S100a11 Protein S100 in Cricetulus griseus [G3HUU6]

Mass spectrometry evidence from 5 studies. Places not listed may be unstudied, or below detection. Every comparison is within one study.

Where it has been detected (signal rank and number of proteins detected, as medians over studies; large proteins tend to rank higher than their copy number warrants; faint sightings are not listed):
• CHO-K1 cells — #630 of 3700 (4 studies, 22 to 1400)
• CHO-K1GS cells — #2900 of 4700 (1 study)

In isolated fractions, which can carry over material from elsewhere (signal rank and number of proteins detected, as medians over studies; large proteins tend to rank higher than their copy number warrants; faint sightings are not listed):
• CHO cells, culture medium — #280 of 1400 (1 study)

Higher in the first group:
• stationary phase (168 h) vs exponential growth phase (96 h) [non-antibody-producing CHO-K1GS cells grown in shake-flask culture]: 1.9x (n=4)